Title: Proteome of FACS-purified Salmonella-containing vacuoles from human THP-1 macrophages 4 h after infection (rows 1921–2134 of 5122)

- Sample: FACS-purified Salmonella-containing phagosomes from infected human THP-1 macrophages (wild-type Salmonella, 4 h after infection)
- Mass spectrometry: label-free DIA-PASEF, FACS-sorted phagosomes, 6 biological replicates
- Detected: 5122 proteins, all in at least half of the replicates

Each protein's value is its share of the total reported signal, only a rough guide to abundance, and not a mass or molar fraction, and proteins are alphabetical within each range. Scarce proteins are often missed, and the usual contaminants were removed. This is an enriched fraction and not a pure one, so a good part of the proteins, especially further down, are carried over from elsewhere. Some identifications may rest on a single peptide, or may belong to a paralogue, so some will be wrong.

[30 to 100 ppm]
- Biotin carboxyl carrier protein of acetyl-CoA carboxylase (accB) [A0A0H3NMC0] from Salmonella enterica
- Acetate kinase (ackA) [A0A0H3NDR5] from Salmonella enterica
- Acriflavin resistance protein A (acrA) [A0A0H3NIG4] from Salmonella enterica
- Acyl-CoA synthetase short-chain family member 3, mitochondrial (ACSS3) [Q9H6R3] | annotated in: mitochondrion
- Alpha-centractin (ACTR1A) [P61163] | annotated in: cytoplasm and cytoskeleton
- Adenosylhomocysteinase (AHCY) [P23526] | annotated in: cytoplasm and melanosome
- Cytosolic 10-formyltetrahydrofolate dehydrogenase (ALDH1L1) [O75891] | annotated in: cytoplasm and cytosol
- Delta-1-pyrroline-5-carboxylate dehydrogenase, mitochondrial (ALDH4A1) [P30038] | annotated in: mitochondrion
- L-asparaginase (ansB) [A0A0H3NFW3] from Salmonella enterica
- Annexin A6 (ANXA6) [P08133] | annotated in: cytoplasm and melanosome
- Rho GDP-dissociation inhibitor 2 (ARHGDIB) [P52566] | annotated in: cytoplasm and cytosol
- ADP-ribosylation factor-like protein 6-interacting protein 1 (ARL6IP1) [Q15041] | annotated in: endomembrane system and endoplasmic reticulum
- Plasma membrane calcium-transporting ATPase 4 (ATP2B4) [P23634] | annotated in: cell membrane and cell projection
- ATP synthase subunit b (atpF) [A0A0H3NU77] from Salmonella enterica
- ATP synthase gamma chain (atpG) [A0A0H3NHR4] from Salmonella enterica
- Lipid droplet-regulating VLDL assembly factor AUP1 (AUP1) [Q9Y679] | annotated in: endoplasmic reticulum and lipid droplet
- B-cell receptor-associated protein 29 (BCAP29) [Q9UHQ4] | annotated in: endoplasmic reticulum
- Thioredoxin peroxidase (bcp) [A0A0H3NEA9] from Salmonella enterica
- Vesicle transport protein SEC20 (BNIP1) [Q12981] | annotated in: endoplasmic reticulum and mitochondrion
- Mitotic checkpoint protein BUB3 (BUB3) [O43684] | annotated in: nucleus and chromosome
- Lysine decarboxylase (cadA) [A0A0H3NEF6] from Salmonella enterica
- 3-oxoacyl-[acyl-carrier-protein] reductase (CBR4) [Q8N4T8] | annotated in: mitochondrion
- Coiled-coil domain-containing protein 127 (CCDC127) [Q96BQ5]
- C-C chemokine receptor type 1 (CCR1) [P32246] | annotated in: cell membrane
- T-complex protein 1 subunit beta (CCT2) [P78371] | annotated in: cytoplasm
- Tumor necrosis factor receptor superfamily member 5 (CD40) [P25942] | annotated in: cell membrane and secreted
- CD81 antigen (CD81) [P60033] | annotated in: cell membrane and basolateral cell membrane
- CCAAT/enhancer-binding protein zeta (CEBPZ) [Q03701] | annotated in: nucleus
- Ceramide synthase 4 (CERS4) [Q9HA82] | annotated in: endoplasmic reticulum
- Charged multivesicular body protein 6 (CHMP6) [Q96FZ7] | annotated in: endomembrane system and endosome membrane
- CCR4-NOT transcription complex subunit 1 (CNOT1) [A5YKK6] | annotated in: cytoplasm and p-body
- Cytochrome c oxidase assembly factor 1 homolog (COA1) [Q9GZY4] | annotated in: mitochondrion
- Cytochrome c oxidase subunit 6A1, mitochondrial (COX6A1) [P12074] | annotated in: mitochondrion
- Carboxypeptidase A4 (CPA4) [Q9UI42] | annotated in: secreted
- Quinone oxidoreductase (CRYZ) [Q08257] | annotated in: cytoplasm
- Casein kinase I isoform gamma-1 (CSNK1G1) [Q9HCP0] | annotated in: cytoplasm
- Diacylglycerol lipase-beta (DAGLB) [Q8NCG7] | annotated in: cell membrane
- 4-hydroxy-tetrahydrodipicolinate synthase (dapA) [A0A0H3NE87] from Salmonella enterica
- 7-dehydrocholesterol reductase (DHCR7) [Q9UBM7] | annotated in: endoplasmic reticulum
- RNA polymerase-binding transcription factor DksA (dksA) [A0A0H3N847] from Salmonella enterica
- Periplasmic dipeptide transport protein (dppA) [A0A0H3NIX1] from Salmonella enterica
- EF-hand domain-containing protein D2 (EFHD2) [Q96C19] | annotated in: membrane raft
- Eukaryotic initiation factor 4A-III (EIF4A3) [P38919] | annotated in: nucleus and cytoplasm
- ER membrane protein complex subunit 6 (EMC6) [Q9BV81] | annotated in: endoplasmic reticulum
- Ergosterol biosynthetic protein 28 homolog (ERG28) [Q9UKR5] | annotated in: endoplasmic reticulum
- Ezrin (EZR) [P15311] | annotated in: apical cell membrane and cell projection
- Acyl-CoA 6-desaturase (FADS2) [O95864] | annotated in: endoplasmic reticulum
- Phenylalanine--tRNA ligase, mitochondrial (FARS2) [O95363] | annotated in: mitochondrion
- Ferrochelatase, mitochondrial (FECH) [P22830] | annotated in: mitochondrion
- Ferrienterobactin receptor (fepA) [A0A0H3NIQ4] from Salmonella enterica
- Ferrichrome porin FhuA (fhuA) [A0A0H3N852] from Salmonella enterica
- Fascin (FSCN1) [Q16658] | annotated in: cytoplasm and cytosol
- ATP-dependent zinc metalloprotease FtsH (ftsH) [A0A0H3NSB3] from Salmonella enterica
- Cell division protein FtsZ (ftsZ) [A0A0H3NH98] from Salmonella enterica
- Alpha-(1,3)-fucosyltransferase 4 (FUT4) [P22083] | annotated in: Golgi
- Polypeptide N-acetylgalactosaminyltransferase 6 (GALNT6) [Q8NCL4] | annotated in: Golgi
- Golgi-specific brefeldin A-resistance guanine nucleotide exchange factor 1 (GBF1) [Q92538] | annotated in: Golgi and endoplasmic reticulum
- Growth/differentiation factor 15 (GDF15) [Q99988] | annotated in: secreted
- Cytokine-like nuclear factor N-PAC (GLYR1) [Q49A26] | annotated in: nucleus and chromosome
- Dihydroxyacetone phosphate acyltransferase (GNPAT) [O15228] | annotated in: peroxisome
- Xanthine-guanine phosphoribosyltransferase (gpt) [A0A0H3N800] from Salmonella enterica
- Maleylacetoacetate isomerase (GSTZ1) [O43708] | annotated in: cytoplasm
- Histone H2A.V (H2AZ2) [Q71UI9] | annotated in: nucleus and chromosome
- Haloacid dehalogenase-like hydrolase domain-containing protein 3 (HDHD3) [Q9BSH5]
- Protein HflK (hflK) [A0A0H3NJ18] from Salmonella enterica
- Histidine ABC transporter substrate-binding protein HisJ (hisJ) [A0A0H3NDX8] from Salmonella enterica
- Heme oxygenase 2 (HMOX2) [P30519] | annotated in: microsome membrane and endoplasmic reticulum
- Heterogeneous nuclear ribonucleoprotein A3 (HNRNPA3) [P51991] | annotated in: nucleus
- Heat shock 70 kDa protein 4 (HSPA4) [P34932] | annotated in: cytoplasm
- Protein-S-isoprenylcysteine O-methyltransferase (ICMT) [O60725] | annotated in: endoplasmic reticulum
- Isopentenyl-diphosphate Delta-isomerase 1 (IDI1) [Q13907] | annotated in: peroxisome
- Gamma-interferon-inducible protein 16 (IFI16) [Q16666] | annotated in: nucleus and cytoplasm
- Insulin-like growth factor 2 mRNA-binding protein 2 (IGF2BP2) [Q9Y6M1] | annotated in: nucleus and cytoplasm
- Translation initiation factor IF-3 (infC) [A0A0H3NKP0] from Salmonella enterica
- Cysteine desulfurase IscS (iscS) [A0A0H3NKF9] from Salmonella enterica
- Integrin alpha-L (ITGAL) [P20701] | annotated in: cell membrane
- Integral membrane protein 2B (ITM2B) [Q9Y287] | annotated in: Golgi and cell membrane
- Tyrosine-protein kinase JAK1 (JAK1) [P23458] | annotated in: endomembrane system
- ER lumen protein-retaining receptor 2 (KDELR2) [P33947] | annotated in: endoplasmic reticulum and Golgi
- KH domain-containing, RNA-binding, signal transduction-associated protein 1 (KHDRBS1) [Q07666] | annotated in: nucleus and cytoplasm
- VIP36-like protein (LMAN2L) [Q9H0V9] | annotated in: endoplasmic reticulum and Golgi
- Lon protease homolog 2, peroxisomal (LONP2) [Q86WA8] | annotated in: peroxisome
- Lysophosphatidylcholine acyltransferase 2 (LPCAT2) [Q7L5N7] | annotated in: endoplasmic reticulum and Golgi
- Lipoprotein lipase (LPL) [P06858] | annotated in: cell membrane and secreted
- LYR motif-containing protein 4 (LYRM4) [Q9HD34] | annotated in: mitochondrion and nucleus
- Septum site-determining protein MinD (minD) [A0A0H3NC49] from Salmonella enterica
- MOB-like protein phocein (MOB4) [Q9Y3A3] | annotated in: cytoplasm and perinuclear region
- 3-mercaptopyruvate sulfurtransferase (MPST) [P25325] | annotated in: cytoplasm and mitochondrion
- Ras-related protein M-Ras (MRAS) [O14807] | annotated in: cell membrane
- Small ribosomal subunit protein bS18m (MRPS18C) [Q9Y3D5] | annotated in: mitochondrion
- Myosin-IIIb (MYO3B) [Q8WXR4] | annotated in: cytoplasm and cytoskeleton
- RNA cytidine acetyltransferase (NAT10) [Q9H0A0] | annotated in: nucleus and nucleolus
- NBAS subunit of NRZ tethering complex (NBAS) [A2RRP1] | annotated in: cytoplasm and endoplasmic reticulum
- Sialidase-1 (NEU1) [Q99519] | annotated in: lysosome and cell membrane
- Non-POU domain-containing octamer-binding protein (NONO) [Q15233] | annotated in: nucleus and nucleolus
- Puromycin-sensitive aminopeptidase (NPEPPS) [P55786] | annotated in: cytoplasm and cytosol
- Protein numb homolog (NUMB) [P49757] | annotated in: cell membrane and endosome membrane
- NADH-quinone oxidoreductase subunit C/D (nuoC) [A0A0H3NFB3] from Salmonella enterica
- Protein odr-4 homolog (ODR4) [Q5SWX8] | annotated in: membrane
- 2-oxoglutarate dehydrogenase-like, mitochondrial (OGDHL) [Q9ULD0] | annotated in: mitochondrion
- Outer membrane porin F (ompF) [A0A0H3N9T8] from Salmonella enterica | annotated in: cell outer membrane
- DNA-binding dual transcriptional regulator OmpR (ompR) [A0A0H3NGY1] from Salmonella enterica | annotated in: cytoplasm
- tRNA N6-adenosine threonylcarbamoyltransferase, mitochondrial (OSGEPL1) [Q9H4B0] | annotated in: mitochondrion
- Proliferation-associated protein 2G4 (PA2G4) [Q9UQ80] | annotated in: cytoplasm and nucleus
- Protein mono-ADP-ribosyltransferase PARP9 (PARP9) [Q8IXQ6] | annotated in: cytoplasm and cytosol
- [Pyruvate dehydrogenase [acetyl-transferring]]-phosphatase 1, mitochondrial (PDP1) [Q9P0J1] | annotated in: mitochondrion
- All trans-polyprenyl-diphosphate synthase PDSS2 (PDSS2) [Q86YH6] | annotated in: mitochondrion
- Peroxisomal membrane protein PEX13 (PEX13) [Q92968] | annotated in: peroxisome
- Peroxisomal biogenesis factor 3 (PEX3) [P56589] | annotated in: peroxisome
- Glucose-6-phosphate isomerase (pgi) [A0A0H3NKD1] from Salmonella enterica
- Phosphate regulon transcriptional regulatory protein PhoB (phoB) [A0A0H3NDH6] from Salmonella enterica
- GPI-anchor transamidase component PIGU (PIGU) [Q9H490] | annotated in: endoplasmic reticulum
- Phosphatidylinositol 5-phosphate 4-kinase type-2 alpha (PIP4K2A) [P48426] | annotated in: cell membrane and nucleus
- Phosphatidylinositol 4-phosphate 5-kinase type-1 alpha (PIP5K1A) [Q99755] | annotated in: cell membrane and cytoplasm
- Phospholipase B-like 1 (PLBD1) [Q6P4A8] | annotated in: lysosome
- Pleckstrin (PLEK) [P08567]
- Procollagen-lysine,2-oxoglutarate 5-dioxygenase 1 (PLOD1) [Q02809] | annotated in: rough endoplasmic reticulum membrane
- NAD(P) transhydrogenase subunit alpha (pntA) [A0A0H3NGG9] from Salmonella enterica
- Protein O-glucosyltransferase 1 (POGLUT1) [Q8NBL1] | annotated in: endoplasmic reticulum
- Serum paraoxonase/arylesterase 2 (PON2) [Q15165] | annotated in: membrane
- POTE ankyrin domain family member I (POTEI) [P0CG38]
- Phostensin (PPP1R18) [Q6NYC8] | annotated in: cytoplasm and cytoskeleton
- Serine/threonine-protein phosphatase 2A catalytic subunit alpha isoform (PPP2CA) [P67775] | annotated in: cytoplasm and nucleus
- PRA1 family protein 2 (PRAF2) [O60831] | annotated in: endosome membrane
- Lysosomal Pro-X carboxypeptidase (PRCP) [P42785] | annotated in: lysosome
- DNA-dependent protein kinase catalytic subunit (PRKDC) [P78527] | annotated in: nucleus and nucleolus
- Proteasome subunit alpha type-6 (PSMA6) [P60900] | annotated in: cytoplasm and nucleus
- Proteasome subunit beta type-4 (PSMB4) [P28070] | annotated in: cytoplasm and nucleus
- 26S proteasome non-ATPase regulatory subunit 7 (PSMD7) [P51665]
- 26S proteasome non-ATPase regulatory subunit 8 (PSMD8) [P48556]
- Proteasome activator complex subunit 1 (PSME1) [Q06323]
- Pentatricopeptide repeat-containing protein 2, mitochondrial (PTCD2) [Q8WV60] | annotated in: mitochondrion
- Apoptosis-associated speck-like protein containing a CARD (PYCARD) [Q9ULZ3] | annotated in: cytoplasm and inflammasome
- Queuine tRNA-ribosyltransferase accessory subunit 2 (QTRT2) [Q9H974] | annotated in: cytoplasm and mitochondrion
- Ras-related protein Rab-2B (RAB2B) [Q8WUD1] | annotated in: cell membrane and endoplasmic reticulum
- Ras-related protein Rab-33B (RAB33B) [Q9H082] | annotated in: Golgi and preautophagosomal structure membrane
- Small ribosomal subunit protein RACK1 (RACK1) [P63244] | annotated in: cell membrane and cytoplasm
- Histone-binding protein RBBP4 (RBBP4) [Q09028] | annotated in: nucleus and chromosome
- RNA-binding motif protein, X chromosome (RBMX) [P38159] | annotated in: nucleus
- D-ribose-binding periplasmic protein (rbsB) [A0A0H3NU95] from Salmonella enterica
- Retinol dehydrogenase 14 (RDH14) [Q9HBH5]
- Regulator of G-protein signaling 19 (RGS19) [P49795] | annotated in: membrane
- Regulator of MON1-CCZ1 complex (RMC1) [Q96DM3] | annotated in: lysosome and late endosome membrane
- E3 ubiquitin-protein ligase RNF213 (RNF213) [Q63HN8] | annotated in: cytoplasm and cytosol
- E3 ubiquitin-protein ligase RNFT1 (RNFT1) [Q5M7Z0] | annotated in: endoplasmic reticulum
- Large ribosomal subunit protein bL32 (rpl32) [A0A0H3NK87] from Salmonella enterica
- Large ribosomal subunit protein uL18 (RPL5) [P46777] | annotated in: cytoplasm and nucleus
- Large ribosomal subunit protein bL34 (rpmH) [A0A0H3NJC8] from Salmonella enterica
- Small ribosomal subunit protein uS14 (rpsN) [A0A0H3NSS7] from Salmonella enterica
- Ras-related protein R-Ras (RRAS) [P10301] | annotated in: cell membrane
- RuvB-like 1 (RUVBL1) [Q9Y265] | annotated in: nucleus and nucleoplasm
- RuvB-like 2 (RUVBL2) [Q9Y230] | annotated in: nucleus and nucleoplasm
- Syndecan-2 (SDC2) [P34741] | annotated in: membrane
- Signal peptidase complex catalytic subunit SEC11C (SEC11C) [Q9BY50] | annotated in: endoplasmic reticulum
- Selenoprotein F (SELENOF) [O60613] | annotated in: endoplasmic reticulum
- Serpin B6 (SERPINB6) [P35237] | annotated in: cytoplasm
- Neuroserpin (SERPINI1) [Q99574] | annotated in: secreted and cytoplasmic vesicle
- Solute carrier family 25 member 33 (SLC25A33) [Q9BSK2] | annotated in: mitochondrion
- Solute carrier family 25 member 44 (SLC25A44) [Q96H78] | annotated in: mitochondrion
- Acetyl-coenzyme A transporter 1 (SLC33A1) [O00400] | annotated in: endoplasmic reticulum
- Solute carrier family 35 member B1 (SLC35B1) [P78383] | annotated in: endoplasmic reticulum
- Adenosine 3'-phospho 5'-phosphosulfate transporter 2 (SLC35B3) [Q9H1N7] | annotated in: Golgi
- Peptidyl-prolyl cis-trans isomerase (slyD) [A0A0H3NGU2] from Salmonella enterica
- Superoxide dismutase [Cu-Zn] (SOD1) [P00441] | annotated in: cytoplasm and nucleus
- Guanine nucleotide exchange factor (sopE2) [A0A0H3NDT2] from Salmonella enterica
- Agmatinase (speB) [A0A0H3NRN3] from Salmonella enterica
- Mitochondrial inner membrane m-AAA protease component paraplegin (SPG7) [Q9UQ90] | annotated in: mitochondrion
- SPRY domain-containing protein 7 (SPRYD7) [Q5W111]
- Signal recognition particle 19 kDa protein (SRP19) [P09132] | annotated in: cytoplasm and nucleus
- Signal recognition particle subunit SRP68 (SRP68) [Q9UHB9] | annotated in: cytoplasm and nucleus
- Signal recognition particle subunit SRP72 (SRP72) [O76094] | annotated in: cytoplasm and endoplasmic reticulum
- Serine/arginine-rich splicing factor 6 (SRSF6) [Q13247] | annotated in: nucleus
- Single-stranded DNA-binding protein (ssb) [A0A0H3NVG2] from Salmonella enterica
- Hsc70-interacting protein (ST13) [P50502] | annotated in: cytoplasm
- Stress-induced-phosphoprotein 1 (STIP1) [P31948] | annotated in: cytoplasm and nucleus
- Syntaxin-16 (STX16) [O14662] | annotated in: Golgi and cytoplasm
- Syntaxin-8 (STX8) [Q9UNK0] | annotated in: membrane
- Transgelin-2 (TAGLN2) [P37802]
- Transaldolase (tal) [A0A0H3NFQ5] from Salmonella enterica
- Transketolase (TKT) [P29401]
- Transmembrane 9 superfamily member 1 (TM9SF1) [O15321] | annotated in: lysosome and cytoplasmic vesicle
- Transmembrane protein 223 (TMEM223) [A0PJW6] | annotated in: mitochondrion
- Transmembrane protein 41B (TMEM41B) [Q5BJD5] | annotated in: endoplasmic reticulum and endomembrane system
- Transmembrane protein 87B (TMEM87B) [Q96K49] | annotated in: Golgi
- TATA element modulatory factor (TMF1) [P82094] | annotated in: cytoplasm and nucleus
- Transmembrane and ubiquitin-like domain-containing protein 1 (TMUB1) [Q9BVT8] | annotated in: membrane and postsynaptic cell membrane
- Thioredoxin-related transmembrane protein 2 (TMX2) [Q9Y320] | annotated in: endoplasmic reticulum and mitochondrion
- Outer membrane channel protein TolC (tolC) [A0A0H3NI01] from Salmonella enterica
- DNA topoisomerase 1 (TOP1) [P11387] | annotated in: nucleus and nucleolus
- DNA topoisomerase 2-beta (TOP2B) [Q02880] | annotated in: nucleus and nucleolus
- Torsin-1A (TOR1A) [O14656] | annotated in: endoplasmic reticulum and nucleus
- Torsin-1B (TOR1B) [O14657] | annotated in: endoplasmic reticulum and nucleus
- Three-prime repair exonuclease 1 (TREX1) [Q9NSU2] | annotated in: nucleus and cytoplasm
- Transcription intermediary factor 1-beta (TRIM28) [Q13263] | annotated in: nucleus
- tRNA (guanine(37)-N(1))-methyltransferase (TRMT5) [Q32P41] | annotated in: mitochondrion and nucleus
- Non-receptor tyrosine-protein kinase TYK2 (TYK2) [P29597]
- Splicing factor U2AF 35 kDa subunit (U2AF1) [Q01081] | annotated in: nucleus
- Splicing factor U2AF 65 kDa subunit (U2AF2) [P26368] | annotated in: nucleus
- Ubiquinol-cytochrome c reductase complex assembly factor 4 (UQCC4) [Q4G0I0] | annotated in: mitochondrion
- Utrophin (UTRN) [P46939] | annotated in: postsynaptic cell membrane and cytoplasm
- Valine--tRNA ligase (valS) [A0A0H3NJA8] from Salmonella enterica
- Vam6/Vps39-like protein (VPS39) [Q96JC1] | annotated in: cytoplasm and lysosome
- Serine/threonine-protein kinase VRK2 (VRK2) [Q86Y07] | annotated in: cytoplasm and endoplasmic reticulum
- Tryptophan--tRNA ligase, cytoplasmic (WARS1) [P23381] | annotated in: cytoplasm
- WD repeat and FYVE domain-containing protein 1 (WDFY1) [Q8IWB7] | annotated in: early endosome
- X-ray repair cross-complementing protein 5 (XRCC5) [P13010] | annotated in: nucleus and nucleolus
- X-ray repair cross-complementing protein 6 (XRCC6) [P12956] | annotated in: nucleus and chromosome
- Endoribonuclease YbeY (YBEY) [P58557] | annotated in: nucleus
- S-formylglutathione hydrolase (yeiG) [A0A0H3NNJ9] from Salmonella enterica
- DUF1043 family protein (yhcB) [A0A0H3NIA5] from Salmonella enterica
- Protein YIF1B (YIF1B) [Q5BJH7] | annotated in: endoplasmic reticulum and Golgi
- Energy-dependent translational throttle protein EttA (yjjK) [A0A0H3NWH8] from Salmonella enterica
- Hypothetical NADP-dependent oxidoreductase (yncB) [A0A0H3ND65] from Salmonella enterica
- Zinc finger CCCH-type antiviral protein 1 (ZC3HAV1) [Q7Z2W4] | annotated in: cytoplasm and nucleus